**Oryctolagus cuniculus CFB – C3/C5 convertase**

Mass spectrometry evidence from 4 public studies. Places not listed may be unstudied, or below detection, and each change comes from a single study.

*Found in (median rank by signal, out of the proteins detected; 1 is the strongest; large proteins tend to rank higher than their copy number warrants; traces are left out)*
* heart left ventricle: no. 480 of 4300 (1 study)
* seminal plasma: no. 210 of 390 (1 study)
* liver: no. 610 of 1100 (1 study)

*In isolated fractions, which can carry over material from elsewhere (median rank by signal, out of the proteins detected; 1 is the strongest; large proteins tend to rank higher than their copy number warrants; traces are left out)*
* blood serum, depleted of abundant proteins (Oryctolagus cuniculus with Schistosoma japonicum): no. 37 of 280 (1 study)
* blood serum, depleted of abundant proteins: no. 42 of 310 (1 study)